Popdc2, Popeye domain-containing protein 2, Mus musculus

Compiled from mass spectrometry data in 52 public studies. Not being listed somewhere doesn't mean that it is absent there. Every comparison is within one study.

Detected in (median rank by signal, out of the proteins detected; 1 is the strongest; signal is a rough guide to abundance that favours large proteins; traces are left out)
• intestinal crypt (Paneth cell-enriched); rank 400 of 1000 (1 study)
• intestinal smooth muscle; rank 440 of 960 (1 study)
• cardiomyocytes; rank 690 of 1800 (3 studies, 290 to 3200)
• left ventricle; rank 1200 of 4800 (3 studies, 1200 to 1400)
• right ventricle; rank 1400 of 4800 (2 studies, 1100 to 1600)
• heart infarct border zone; rank 1100 of 2900 (1 study)
• heart; rank 1400 of 4100 (25 studies, middle half 1000 to 1800)
• cardiac outflow tract; rank 1800 of 6200 (1 study)
• tibialis anterior muscle; rank 1400 of 3000 (1 study)
• gastrocnemius muscle; rank 1700 of 4100 (3 studies, 780 to 2100)
• heart left ventricle; rank 1800 of 3900 (4 studies, 490 to 2600)
• skeletal muscle; rank 2000 of 4600 (5 studies, 1700 to 2100)
• aortic root; rank 1500 of 2400 (1 study)
• quadriceps muscle; rank 2100 of 4700 (2 studies, 1800 to 2500)
• thoracic aorta; rank 3300 of 7900 (1 study)
• soleus muscle; rank 2600 of 5000 (3 studies, 1100 to 3300)
• stomach; rank 4100 of 7700 (3 studies, 3900 to 4300)
• large intestine; rank 4400 of 7300 (1 study)
• colon; rank 5600 of 9400 (2 studies, 5200 to 6000)
• intestine; rank 5200 of 8000 (1 study)

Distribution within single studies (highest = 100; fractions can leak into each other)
• heart 100, stomach 31, large intestine 27

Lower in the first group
• heterozygous Chchd10 mutant knock-in vs wild type — heart tissue of mice — 1.8x (n=4)
• Pkp2 conditional knockout vs control — right ventricle of mice — 1.5x (n=5)